Pseudomonas aeruginosa hcnA (Hydrogen cyanide synthase subunit HcnA)

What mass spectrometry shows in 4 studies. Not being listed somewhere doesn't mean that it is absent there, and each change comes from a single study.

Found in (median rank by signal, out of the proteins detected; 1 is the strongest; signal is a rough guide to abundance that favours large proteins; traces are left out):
- cultured cells: rank 1700 of 3800 (3 studies, 680 to 1900)

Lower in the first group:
- carbenicillin (4 h) vs untreated 4 h control — Pseudomonas aeruginosa clinical isolate LESB58 grown in cation-adjusted Mueller-Hinton broth — 5.8-fold (n=4)
- oxaborole-resistant mutant 11 vs wild type — Pseudomonas aeruginosa cultured in LB medium to early stationary phase — 3-fold (n=4)